Title: Danio rerio mcee, Methylmalonyl CoA epimerase

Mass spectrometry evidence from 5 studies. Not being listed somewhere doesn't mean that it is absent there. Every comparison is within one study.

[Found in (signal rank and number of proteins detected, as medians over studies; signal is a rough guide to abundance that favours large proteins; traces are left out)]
ventricle | rank 340 of 5000 (1 study)
atrium | rank 440 of 5300 (1 study)
liver | rank 640 of 5200 (1 study)
eye | rank 1400 of 2700 (1 study)
larval trunk | rank 2700 of 5700 (1 study)
larva | rank 2800 of 6000 (1 study)